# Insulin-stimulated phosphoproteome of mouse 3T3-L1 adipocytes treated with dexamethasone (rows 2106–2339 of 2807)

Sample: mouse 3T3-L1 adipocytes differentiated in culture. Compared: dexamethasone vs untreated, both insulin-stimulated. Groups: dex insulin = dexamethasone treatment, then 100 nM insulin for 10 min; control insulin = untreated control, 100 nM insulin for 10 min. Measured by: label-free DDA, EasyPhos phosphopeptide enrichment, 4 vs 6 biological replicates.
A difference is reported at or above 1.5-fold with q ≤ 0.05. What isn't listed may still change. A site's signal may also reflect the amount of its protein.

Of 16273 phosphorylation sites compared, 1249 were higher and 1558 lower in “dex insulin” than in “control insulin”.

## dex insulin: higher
Gadd45gip1 S39 (Large ribosomal subunit protein mL64) [Q9CR59]: 1.6x, 4/4 agree, q=0.008
Srsf2 S187 (Serine/arginine-rich splicing factor 2) [Q62093]: 1.6x, 4/4 agree, q=0.02
Eepd1 S16 (Endonuclease/exonuclease/phosphatase family domain-containing protein 1) [Q3TGW2]: 1.6x, 4/4 agree, q=0.02
Zfp869 S523 (Zinc finger protein 869) [Q9DC47]: 1.6x, 4/4 agree, q=0.02
Son S1723 (Protein SON) [Q9QX47]: 1.6x, 4/4 agree, q=0.002
Arhgap17 S171 (Rho GTPase-activating protein 17) [Q3UIA2]: 1.6x, 3/3 agree, q=0.03
Mtmr14 S528 (Phosphatidylinositol-3,5-bisphosphate 3-phosphatase MTMR14) [Q8VEL2]: 1.6x, 4/4 agree, q=0.007
Zc3h13 S242 (Zinc finger CCCH domain-containing protein 13) [E9Q784]: 1.6x, 4/4 agree, q=0.006
S100a13 S32 (Protein S100-A13) [P97352]: 1.6x, 4/4 agree, q=0.01
Rbbp6 S769 and/or S771 and/or S773 (E3 ubiquitin-protein ligase RBBP6) [P97868]: 1.6x, 4/4 agree, q=0.003
Zbtb38 S741 (Zinc finger and BTB domain-containing protein 38) [Q3LR78]: 1.6x, 3/3 agree, q=0.04
Cep170b S709 (Centrosomal protein of 170 kDa protein B) [Q80U49]: 1.6x, 4/4 agree, q=0.04
Asf1a S166 (Histone chaperone ASF1A) [Q9CQE6]: 1.6x, 4/4 agree, q=0.01
Thrap3 S379 (Thyroid hormone receptor-associated protein 3) [Q569Z6]: 1.6x, 4/4 agree, q=0.02
Dlc1 S86 (Rho GTPase-activating protein 7) [Q9R0Z9]: 1.6x, 4/4 agree, q=0.005
Abl2 S822 (Tyrosine-protein kinase ABL2) [Q4JIM5]: 1.6x, 4/4 agree, q=0.04
Son S1021 (Protein SON) [Q9QX47]: 1.6x, 4/4 agree, q=0.01
Cobll1 S546 (Cordon-bleu protein-like 1) [Q3UMF0]: 1.6x, 4/4 agree, q=0.05
Ahnak S2566 (AHNAK nucleoprotein) [E9Q616]: 1.6x, 4/4 agree, q=0.04
Bdp1 S1870 (Transcription factor TFIIIB component B'' homolog) [Q571C7]: 1.6x, 4/4 agree, q=0.007
Rbbp6 S874 (E3 ubiquitin-protein ligase RBBP6) [P97868]: 1.6x, 4/4 agree, q=0.002
Ahnak S5287 (AHNAK nucleoprotein) [E9Q616]: 1.6x, 4/4 agree, q=0.04
Pkp2 S151 (Plakophilin-2) [Q9CQ73]: 1.6x, 4/4 agree, q=0.01
Fcho2 S403 (F-BAR domain only protein 2) [Q3UQN2]: 1.6x, 4/4 agree, q=0.0008
Bud13 S248 (BUD13 homolog) [Q8R149]: 1.6x, 4/4 agree, q=0.003
Bcl9l S121 (B-cell CLL/lymphoma 9-like protein) [Q67FY2]: 1.6x, 4/4 agree, q=0.05
Crtc2 S70 (CREB-regulated transcription coactivator 2) [Q3U182]: 1.6x, 4/4 agree, q=0.03
Rnf187 S200 (E3 ubiquitin-protein ligase RNF187) [Q8BFX1]: 1.6x, 4/4 agree, q=0.006
Ncor1 T1667 (Nuclear receptor corepressor 1) [Q60974]: 1.6x, 3/3 agree, q=0.02
Tnks1bp1 S927 (182 kDa tankyrase-1-binding protein) [P58871]: 1.6x, 4/4 agree, q=0.02
Mbd2 S410 (Methyl-CpG-binding domain protein 2) [Q9Z2E1]: 1.6x, 4/4 agree, q=0.01
Cetn2 S20 (Centrin-2) [Q9R1K9]: 1.6x, 4/4 agree, q=0.02
Bnip3 T66 (BCL2/adenovirus E1B 19 kDa protein-interacting protein 3) [O55003]: 1.6x, 4/4 agree, q=0.002
Abi1 S231 (Abl interactor 1) [Q8CBW3]: 1.6x, 4/4 agree, q=0.006
Ahnak S3140 (AHNAK nucleoprotein) [E9Q616]: 1.6x, 4/4 agree, q=0.01
Bop1 S11 (Ribosome biogenesis protein BOP1) [P97452]: 1.6x, 4/4 agree, q=0.02
Etv3 S245 and/or S250 (ETS translocation variant 3) [Q8R4Z4]: 1.6x, 4/4 agree, q=0.002
Cherp S186 (Calcium homeostasis endoplasmic reticulum protein) [Q8CGZ0]: 1.6x, 4/4 agree, q=0.01
Ripk1 S415 (Receptor-interacting serine/threonine-protein kinase 1) [Q60855]: 1.6x, 4/4 agree, q=0.007
Dapk1 S366 (Death-associated protein kinase 1) [Q80YE7]: 1.6x, 4/4 agree, q=0.04
Ppargc1b S154 (Peroxisome proliferator-activated receptor gamma coactivator 1-beta) [Q8VHJ7]: 1.6x, 4/4 agree, q=0.02
Safb2 T593 (Scaffold attachment factor B2) [Q80YR5]: 1.6x, 4/4 agree, q=0.009
C2cd2 S649 (C2 domain-containing protein 2) [E9Q3C1]: 1.6x, 4/4 agree, q=0.004
Adam17 T735 (Disintegrin and metalloproteinase domain-containing protein 17) [Q9Z0F8]: 1.6x, 4/4 agree, q=0.002
Hdgfl2 S620 (Hepatoma-derived growth factor-related protein 2) [Q3UMU9]: 1.6x, 4/4 agree, q=0.002
Nol8 S870 and/or S872 (Nucleolar protein 8) [Q3UHX0]: 1.6x, 4/4 agree, q=0.0009
Mief1 S94 (Mitochondrial dynamics protein MID51) [Q8BGV8]: 1.6x, 4/4 agree, q=0.007
Leo1 S206 (RNA polymerase-associated protein LEO1) [Q5XJE5]: 1.6x, 4/4 agree, q=0.02
Znf521 S608 (Zinc finger protein 521) [Q6KAS7]: 1.6x, 4/4 agree, q=0.02
Ubn2 S13 (Ubinuclein-2) [Q80WC1]: 1.6x, 4/4 agree, q=0.01
Leo1 S198 (RNA polymerase-associated protein LEO1) [Q5XJE5]: 1.6x, 4/4 agree, q=0.02
Phldb1 S325 (Pleckstrin homology-like domain family B member 1) [Q6PDH0]: 1.6x, 4/4 agree, q=0.002
Chmp1a S182 (Charged multivesicular body protein 1a) [Q921W0]: 1.6x, 4/4 agree, q=0.02
Ncl S403 (Nucleolin) [P09405]: 1.6x, 4/4 agree, q=0.004
Irs2 S604 (Insulin receptor substrate 2) [P81122]: 1.6x, 4/4 agree, q=0.001
Cyb5b S19 (Cytochrome b5 type B) [Q9CQX2]: 1.6x, 4/4 agree, q=0.006
Cyb5b S16 (Cytochrome b5 type B) [Q9CQX2]: 1.6x, 4/4 agree, q=0.005
Arid5b S1032 (AT-rich interactive domain-containing protein 5B) [Q8BM75]: 1.6x, 4/4 agree, q=0.004
Gab2 S532 (GRB2-associated-binding protein 2) [Q9Z1S8]: 1.6x, 4/4 agree, q=0.002
Srrm2 S503 and/or S505 and/or S507 (Serine/arginine repetitive matrix protein 2) [Q8BTI8]: 1.6x, 4/4 agree, q=0.02
Gab2 S211 (GRB2-associated-binding protein 2) [Q9Z1S8]: 1.6x, 4/4 agree, q=0.003
C2cd2 T472 (C2 domain-containing protein 2) [E9Q3C1]: 1.6x, 4/4 agree, q=0.04
Lmnb1 S392 and/or S394 (Lamin-B1) [P14733]: 1.6x, 4/4 agree, q=0.04
Srsf10 S106 (Serine/arginine-rich splicing factor 10) [Q9R0U0]: 1.6x, 4/4 agree, q=0.001
Ahctf1 S1928 (Protein ELYS) [Q8CJF7]: 1.6x, 4/4 agree, q=0.007
Prkcd S643 (Protein kinase C delta type) [P28867]: 1.6x, 4/4 agree, q=0.01
Gsn S560 (Gelsolin) [P13020]: 1.6x, 4/4 agree, q=0.03
Gpatch8 S451 (G patch domain-containing protein 8) [A2A6A1]: 1.6x, 4/4 agree, q=0.02
Phf3 S660 (PHD finger protein 3) [B2RQG2]: 1.6x, 4/4 agree, q=0.003
Brd4 S471 (Bromodomain-containing protein 4) [Q9ESU6]: 1.6x, 4/4 agree, q=0.004
Akap8 S453 (A-kinase anchor protein 8) [Q9DBR0]: 1.6x, 4/4 agree, q=0.008
Srsf7 S212 (Serine/arginine-rich splicing factor 7) [Q8BL97]: 1.6x, 4/4 agree, q=0.02
Lmo7 S982 (LIM domain only 7) [E9PYF4]: 1.6x, 4/4 agree, q=0.03
Htatsf1 S679 (17S U2 SnRNP complex component HTATSF1) [Q8BGC0]: 1.6x, 4/4 agree, q=0.02
Lmnb1 S159 (Lamin-B1) [P14733]: 1.6x, 4/4 agree, q=0.01
Ppp1r12c S431 (Protein phosphatase 1 regulatory subunit 12C) [Q3UMT1]: 1.6x, 4/4 agree, q=0.008
Dpf2 S142 (Zinc finger protein ubi-d4) [Q61103]: 1.6x, 4/4 agree, q=0.01
Bclaf1 S395 (Bcl-2-associated transcription factor 1) [Q8K019]: 1.6x, 4/4 agree, q=0.04
Mdc1 S176 (Mediator of DNA damage checkpoint protein 1) [Q5PSV9]: 1.6x, 4/4 agree, q=0.01
Gprin3 S577 (G protein-regulated inducer of neurite outgrowth 3) [Q8BWS5]: 1.6x, 4/4 agree, q=0.01
Znf768 S149 (Zinc finger protein 768) [Q8R0T2]: 1.6x, 3/3 agree, q=0.02
Erc1 S252 (ELKS/Rab6-interacting/CAST family member 1) [Q99MI1]: 1.6x, 3/3 agree, q=0.04
Pnn S100 (Pinin) [O35691]: 1.6x, 4/4 agree, q=0.02
Map3k3 S250 (Mitogen-activated protein kinase kinase kinase 3) [Q61084]: 1.6x, 4/4 agree, q=0.009
Ctnnd1 S352 (Catenin delta-1) [P30999]: 1.6x, 4/4 agree, q=0.02
Naa10 S209 (N-alpha-acetyltransferase 10) [Q9QY36]: 1.6x, 4/4 agree, q=0.01
Psip1 S274 (PC4 and SFRS1-interacting protein) [Q99JF8]: 1.6x, 4/4 agree, q=0.01
Aldh6a1 T522 and/or S524 (Methylmalonate-semialdehyde/malonate-semialdehyde dehydrogenase [acylating], mitochondrial) [Q9EQ20]: 1.6x, 4/4 agree, q=0.03
Clip1 S199 (CAP-Gly domain-containing linker protein 1) [Q922J3]: 1.6x, 4/4 agree, q=0.01
Amotl2 S184 (Angiomotin-like protein 2) [Q8K371]: 1.6x, 4/4 agree, q=0.006
Gorasp2 S411 (Golgi reassembly-stacking protein 2) [Q99JX3]: 1.6x, 4/4 agree, q=0.004
Bag4 S175 (BAG family molecular chaperone regulator 4) [Q8CI61]: 1.6x, 4/4 agree, q=0.02
Chd1 S1690 (Chromodomain-helicase-DNA-binding protein 1) [P40201]: 1.6x, 4/4 agree, q=0.006
Mlxipl S614 (Carbohydrate-responsive element-binding protein) [Q99MZ3]: 1.6x, 4/4 agree, q=0.01
Brd4 S1153 (Bromodomain-containing protein 4) [Q9ESU6]: 1.6x, 4/4 agree, q=0.02
Sap130 S439 (Histone deacetylase complex subunit SAP130) [Q8BIH0]: 1.6x, 4/4 agree, q=0.03
Slain2 S87 (SLAIN motif-containing protein 2) [Q8CI08]: 1.6x, 4/4 agree, q=0.01
Baz1b S1338 (Tyrosine-protein kinase BAZ1B) [Q9Z277]: 1.6x, 4/4 agree, q=0.002
Pphln1 S147 (Periphilin-1) [Q8K2H1]: 1.6x, 4/4 agree, q=0.002
Bcl2l13 S377 (Bcl-2-like protein 13) [P59017]: 1.6x, 4/4 agree, q=0.009
Srrm1 S389 (Serine/arginine repetitive matrix protein 1) [Q52KI8]: 1.6x, 4/4 agree, q=0.02
Cep170b S478 (Centrosomal protein of 170 kDa protein B) [Q80U49]: 1.6x, 3/3 agree, q=0.03
Ahctf1 S1931 (Protein ELYS) [Q8CJF7]: 1.6x, 4/4 agree, q=0.01
Srrm1 S793 (Serine/arginine repetitive matrix protein 1) [Q52KI8]: 1.6x, 4/4 agree, q=0.04
Srrm2 S2019 and/or T2021 and/or S2023 (Serine/arginine repetitive matrix protein 2) [Q8BTI8]: 1.6x, 4/4 agree, q=0.004
Pkp2 S155 (Plakophilin-2) [Q9CQ73]: 1.6x, 4/4 agree, q=0.03
Mbd5 S264 (Methyl-CpG-binding domain protein 5) [B1AYB6]: 1.6x, 4/4 agree, q=0.04
Rprd2 S1408 (Regulation of nuclear pre-mRNA domain-containing protein 2) [Q6NXI6]: 1.6x, 4/4 agree, q=0.01
Tbc1d4 S324 (TBC1 domain family member 4) [Q8BYJ6]: 1.6x, 4/4 agree, q=0.01
Pgrmc1 S54 (Membrane-associated progesterone receptor component 1) [O55022]: 1.6x, 4/4 agree, q=0.01
Rad18 S485 (E3 ubiquitin-protein ligase RAD18) [Q9QXK2]: 1.6x, 4/4 agree, q=0.005
Hdgfl2 S233 (Hepatoma-derived growth factor-related protein 2) [Q3UMU9]: 1.6x, 4/4 agree, q=0.05
Phldb1 S382 (Pleckstrin homology-like domain family B member 1) [Q6PDH0]: 1.6x, 4/4 agree, q=0.0009
Serbp1 S152 (SERPINE1 mRNA-binding protein 1) [Q9CY58]: 1.6x, 4/4 agree, q=0.01
Srrm2 S1630 (Serine/arginine repetitive matrix protein 2) [Q8BTI8]: 1.6x, 4/4 agree, q=0.03
Kif13b S1798 (Kinesin family member 13B) [A0A286YCV9]: 1.6x, 4/4 agree, q=0.008
Aldoa S46 (Fructose-bisphosphate aldolase A) [P05064]: 1.6x, 4/4 agree, q=0.004

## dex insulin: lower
Raly T268 (RNA-binding protein Raly) [Q64012]: 1.9x, 4/4 agree, q=0.0003
Ehbp1 S335 (EH domain-binding protein 1) [Q69ZW3]: 1.9x, 4/4 agree, q=0.04
Sec62 T158 (Translocation protein SEC62) [Q8BU14]: 1.9x, 4/4 agree, q=0.002
Cdc42bpb S1007 (Serine/threonine-protein kinase MRCK beta) [Q7TT50]: 1.9x, 4/4 agree, q=0.004
Plin1 S442 (Perilipin-1) [Q8CGN5]: 1.9x, 4/4 agree, q=0.002
Bcar3 T80 (Breast cancer anti-estrogen resistance protein 3 homolog) [Q9QZK2]: 1.9x, 4/4 agree, q=0.02
Sipa1l1 S1528 (Signal-induced proliferation-associated 1-like protein 1) [Q8C0T5]: 1.9x, 4/4 agree, q=0.0003
Ptch1 S1183 (Protein patched homolog 1) [Q61115]: 1.9x, 4/4 agree, q=0.008
Epb41l2 S86 (Band 4.1-like protein 2) [O70318]: 1.9x, 4/4 agree, q=0.002
Flna S2327 (Filamin-A) [Q8BTM8]: 1.9x, 4/4 agree, q=0.002
Mid1ip1 T66 (Mid1-interacting protein 1) [Q9CQ20]: 1.9x, 4/4 agree, q=0.007
Apc S1370 (Adenomatous polyposis coli protein) [Q61315]: 1.9x, 4/4 agree, q=0.002
Pikfyve T477 (1-phosphatidylinositol 3-phosphate 5-kinase) [Q9Z1T6]: 1.8x, 4/4 agree, q=0.01
Golga4 S26 and/or S27 (Golgin subfamily A member 4) [Q91VW5]: 1.8x, 3/3 agree, q=0.04
Epb41l1 S671 (Band 4.1-like protein 1) [Q9Z2H5]: 1.8x, 3/3 agree, q=0.02
Slc39a3 Y133 (Zinc transporter ZIP3) [Q99K24]: 1.8x, 4/4 agree, q=0.05
Sipa1l1 S255 (Signal-induced proliferation-associated 1-like protein 1) [Q8C0T5]: 1.8x, 3/3 agree, q=0.007
Psen2 S52 (Presenilin-2) [Q61144]: 1.8x, 4/4 agree, q=0.004
Dpm1 S13 (Dolichol-phosphate mannosyltransferase subunit 1) [O70152]: 1.8x, 2/2 agree, q=0.04
Map1a S526 and/or S527 (Microtubule-associated protein 1A) [Q9QYR6]: 1.8x, 4/4 agree, q=0.02
Srpk1 S311 (SRSF protein kinase 1) [O70551]: 1.8x, 4/4 agree, q=0.004
Ppp2r5b S16 (Serine/threonine-protein phosphatase 2A 56 kDa regulatory subunit beta isoform) [Q6PD28]: 1.8x, 4/4 agree, q=0.005
Map1a S981 (Microtubule-associated protein 1A) [Q9QYR6]: 1.8x, 4/4 agree, q=0.002
Slc16a1 S213 (Monocarboxylate transporter 1) [P53986]: 1.8x, 4/4 agree, q=0.01
Trip12 S1049 (E3 ubiquitin-protein ligase TRIP12) [G5E870]: 1.8x, 4/4 agree, q=0.002
Irs1 S1097 (Insulin receptor substrate 1) [P35569]: 1.8x, 4/4 agree, q=0.0005
Ppp2r5b S20 (Serine/threonine-protein phosphatase 2A 56 kDa regulatory subunit beta isoform) [Q6PD28]: 1.8x, 4/4 agree, q=0.005
Tmem192 S17 (Transmembrane protein 192) [Q9CXT7]: 1.8x, 3/3 agree, q=0.03
Radil S235 (Ras-associating and dilute domain-containing protein) [Q69Z89]: 1.8x, 4/4 agree, q=0.003
Psd S720 (PH and SEC7 domain-containing protein 1) [Q5DTT2]: 1.8x, 4/4 agree, q=0.04
Ptk2b S375 (Protein-tyrosine kinase 2-beta) [Q9QVP9]: 1.8x, 4/4 agree, q=0.002
Egfr S1166 (Epidermal growth factor receptor) [Q01279]: 1.8x, 4/4 agree, q=0.02
Sh3bp4 S278 (SH3 domain-binding protein 4) [Q921I6]: 1.8x, 4/4 agree, q=0.008
Adcy6 S573 (Adenylate cyclase type 6) [Q01341]: 1.8x, 4/4 agree, q=0.002
Fchsd2 S646 (F-BAR and double SH3 domains protein 2) [Q3USJ8]: 1.8x, 4/4 agree, q=0.001
Plin1 S174 (Perilipin-1) [Q8CGN5]: 1.8x, 4/4 agree, q=0.002
Niban1 S755 (Protein Niban 1) [Q3UW53]: 1.8x, 4/4 agree, q=0.01
Add1 T614 (Alpha-adducin) [Q9QYC0]: 1.8x, 4/4 agree, q=0.002
Epb41l1 S648 (Band 4.1-like protein 1) [Q9Z2H5]: 1.8x, 4/4 agree, q=0.003
Ehd1 S456 (EH domain-containing protein 1) [Q9WVK4]: 1.8x, 4/4 agree, q=0.02
Utrn S3295 (Utrophin) [E9Q6R7]: 1.8x, 4/4 agree, q=0.0003
Kif1b S1659 (Kinesin-like protein KIF1B) [Q60575]: 1.8x, 4/4 agree, q=0.001
Dab2ip S978 (Disabled homolog 2-interacting protein) [Q3UHC7]: 1.8x, 4/4 agree, q=0.0003
Vps50 S494 (Syndetin) [Q8CI71]: 1.8x, 4/4 agree, q=0.04
Pdzrn3 S775 (E3 ubiquitin-protein ligase PDZRN3) [Q69ZS0]: 1.8x, 3/3 agree, q=0.003
Ccnyl1 S118 (Cyclin-Y-like protein 1) [D3YUJ3]: 1.8x, 4/4 agree, q=0.002
Dennd1b S517 (DENN domain-containing protein 1B) [Q3U1T9]: 1.8x, 4/4 agree, q=0.04
Dennd1b S516 (DENN domain-containing protein 1B) [Q3U1T9]: 1.8x, 4/4 agree, q=0.04
Pde3b S550 (cGMP-inhibited 3',5'-cyclic phosphodiesterase 3B) [Q61409]: 1.8x, 3/3 agree, q=0.006
Apbb1ip S507 (Amyloid beta A4 precursor protein-binding family B member 1-interacting protein) [Q8R5A3]: 1.8x, 4/4 agree, q=0.003
Tns1 S575 (Tensin-1) [E9Q0S6]: 1.8x, 4/4 agree, q=0.0008
Plec T4037 (Plectin) [Q9QXS1]: 1.8x, 4/4 agree, q=0.01
Ulk1 S538 (Serine/threonine-protein kinase ULK1) [O70405]: 1.8x, 4/4 agree, q=0.04
Glcci1 S293 (Glucocorticoid-induced transcript 1 protein) [Q8K3I9]: 1.8x, 4/4 agree, q=0.0004
Txnrd3 S6 (Thioredoxin reductase 3) [Q99MD6]: 1.8x, 4/4 agree, q=0.005
Ripor1 S347 (Rho family-interacting cell polarization regulator 1) [Q68FE6]: 1.8x, 4/4 agree, q=0.003
Fam8a1 S45 (Family with sequence similarity 8, member A1) [Q3URQ4]: 1.8x, 4/4 agree, q=0.002
Farp1 S892 (FERM, ARHGEF and pleckstrin domain-containing protein 1) [F8VPU2]: 1.8x, 4/4 agree, q=0.02
Fscn1 S39 (Fascin) [Q61553]: 1.8x, 4/4 agree, q=0.03
Bltp3b S414 (Bridge-like lipid transfer protein family member 3B) [A2RSJ4]: 1.8x, 4/4 agree, q=0.04
Eppk1 S2606 (Epiplakin) [Q8R0W0]: 1.8x, 4/4 agree, q=0.005
Rai1 T1329 (Retinoic acid-induced protein 1) [Q61818]: 1.8x, 4/4 agree, q=0.01
Cast S120 (Calpastatin) [P51125]: 1.8x, 4/4 agree, q=0.007
Apba1 Y268 (Amyloid-beta A4 precursor protein-binding family A member 1) [B2RUJ5]: 1.8x, 4/4 agree, q=0.04
Epb41l1 S650 (Band 4.1-like protein 1) [Q9Z2H5]: 1.8x, 4/4 agree, q=0.0008
Zfyve26 S1883 (Zinc finger FYVE domain-containing protein 26) [Q5DU37]: 1.8x, 4/4 agree, q=0.003
Utp18 S115 (U3 small nucleolar RNA-associated protein 18 homolog) [Q5SSI6]: 1.8x, 4/4 agree, q=0.003
Ulk1 S622 (Serine/threonine-protein kinase ULK1) [O70405]: 1.8x, 4/4 agree, q=0.003
Tmem45b S273 (Transmembrane protein 45B) [Q8VCZ2]: 1.8x, 4/4 agree, q=0.01
Epb41l1 T685 (Band 4.1-like protein 1) [Q9Z2H5]: 1.8x, 4/4 agree, q=0.0009
Kif13b S1512 (Kinesin family member 13B) [A0A286YCV9]: 1.8x, 4/4 agree, q=0.006
Gatad2a S545 (Transcriptional repressor p66 alpha) [Q8CHY6]: 1.8x, 3/3 agree, q=0.02
Tbc1d2b S959 (TBC1 domain family member 2B) [Q3U0J8]: 1.8x, 4/4 agree, q=0.001
Tbx2 S360 (T-box transcription factor TBX2) [Q60707]: 1.8x, 4/4 agree, q=0.05
Chd4 S1528 (Chromodomain-helicase-DNA-binding protein 4) [Q6PDQ2]: 1.8x, 4/4 agree, q=0.002
Dgat1 S20 (Diacylglycerol O-acyltransferase 1) [Q9Z2A7]: 1.8x, 4/4 agree, q=0.003
Wfs1 S9 (Wolframin) [P56695]: 1.8x, 4/4 agree, q=0.04
Amer1 S239 (APC membrane recruitment protein 1) [Q7TS75]: 1.8x, 3/3 agree, q=0.01
Nav3 S275 (Neuron navigator 3) [Q80TN7]: 1.8x, 4/4 agree, q=0.0007
Fbxw8 S84 (F-box/WD repeat-containing protein 8) [Q8BIA4]: 1.8x, 4/4 agree, q=0.004
Epb41l2 S46 (Band 4.1-like protein 2) [O70318]: 1.8x, 3/3 agree, q=0.002
Rtkn S106 (Rhotekin) [Q8C6B2]: 1.8x, 4/4 agree, q=0.001
Sos1 T1249 and/or S1251 (Son of sevenless homolog 1) [Q62245]: 1.8x, 4/4 agree, q=0.01
Sh3kbp1 S553 (SH3 domain-containing kinase-binding protein 1) [Q8R550]: 1.8x, 4/4 agree, q=0.004
Clec16a S406 (Protein CLEC16A) [Q80U30]: 1.8x, 4/4 agree, q=0.009
Kdm4b S510 (Lysine-specific demethylase 4B) [Q91VY5]: 1.8x, 4/4 agree, q=0.01
Sipa1l3 S1538 (Signal-induced proliferation-associated 1-like protein 3) [G3X9J0]: 1.8x, 4/4 agree, q=0.0009
Afap1 S549 (Actin filament-associated protein 1) [Q80YS6]: 1.8x, 4/4 agree, q=0.002
Acly S457 (ATP-citrate synthase) [Q91V92]: 1.8x, 4/4 agree, q=0.05
Nf1 S2545 (Neurofibromin) [Q04690]: 1.8x, 4/4 agree, q=0.001
Tbc1d2 T187 (TBC1 domain family member 2A) [B1AVH7]: 1.8x, 4/4 agree, q=0.009
Ei24 S326 and/or S330 (Etoposide-induced protein 2.4) [Q61070]: 1.8x, 4/4 agree, q=0.02
Szt2 S3230 (KICSTOR complex protein SZT2) [A2A9C3]: 1.8x, 4/4 agree, q=0.006
Dmrta2 T195 (Doublesex- and mab-3-related transcription factor A2) [A2A9A2]: 1.8x, 3/3 agree, q=0.05
Chd4 S1524 (Chromodomain-helicase-DNA-binding protein 4) [Q6PDQ2]: 1.8x, 4/4 agree, q=0.001
Tmem115 S320 (Transmembrane protein 115) [Q9WUH1]: 1.8x, 4/4 agree, q=0.004
Sipa1l2 S1461 (Signal-induced proliferation-associated 1-like protein 2) [Q80TE4]: 1.8x, 4/4 agree, q=0.0008
Usp20 S132 and/or S134 (Ubiquitin carboxyl-terminal hydrolase 20) [Q8C6M1]: 1.8x, 4/4 agree, q=0.03
Lig1 T77 (DNA ligase 1) [P37913]: 1.8x, 2/2 agree, q=0.04
Braf S348 (Serine/threonine-protein kinase B-raf) [P28028]: 1.8x, 4/4 agree, q=0.004
Myo9b S1245 (Unconventional myosin-IXb) [Q9QY06]: 1.8x, 4/4 agree, q=0.01
Wnk1 S172 (Serine/threonine-protein kinase WNK1) [P83741]: 1.8x, 4/4 agree, q=0.01
Eif2ak2 S32 (Interferon-induced, double-stranded RNA-activated protein kinase) [Q03963]: 1.8x, 4/4 agree, q=0.02
Arhgef2 S959 (Rho guanine nucleotide exchange factor 2) [Q60875]: 1.8x, 4/4 agree, q=0.01
Tfdp1 S23 (Transcription factor Dp-1) [Q08639]: 1.8x, 4/4 agree, q=0.001
Magi1 S1341 (Membrane-associated guanylate kinase, WW and PDZ domain-containing protein 1) [Q6RHR9]: 1.8x, 4/4 agree, q=0.0007
Epb41l1 S782 (Band 4.1-like protein 1) [Q9Z2H5]: 1.8x, 4/4 agree, q=0.001
Dmxl1 S922 (DmX-like protein 1) [Q6PNC0]: 1.8x, 4/4 agree, q=0.004
Pikfyve S20 (1-phosphatidylinositol 3-phosphate 5-kinase) [Q9Z1T6]: 1.8x, 3/3 agree, q=0.009
Ranbp10 Y462 (Ran-binding protein 10) [Q6VN19]: 1.8x, 4/4 agree, q=0.008
Pdzd8 S515 (PDZ domain-containing protein 8) [B9EJ80]: 1.8x, 4/4 agree, q=0.002
Map4k4 S795 (Mitogen-activated protein kinase kinase kinase kinase 4) [P97820]: 1.8x, 4/4 agree, q=0.001
Usp47 S832 (Ubiquitin carboxyl-terminal hydrolase 47) [Q8BY87]: 1.8x, 4/4 agree, q=0.0004
Agap3 T477 (Arf-GAP with GTPase, ANK repeat and PH domain-containing protein 3) [Q8VHH5]: 1.8x, 3/3 agree, q=0.008
Wiz S1039 (Protein Wiz) [O88286]: 1.8x, 4/4 agree, q=0.002
Arhgap29 S176 (Rho GTPase-activating protein 29) [Q8CGF1]: 1.8x, 4/4 agree, q=0.02
Nfib S295 (Nuclear factor 1 B-type) [P97863]: 1.8x, 4/4 agree, q=0.0009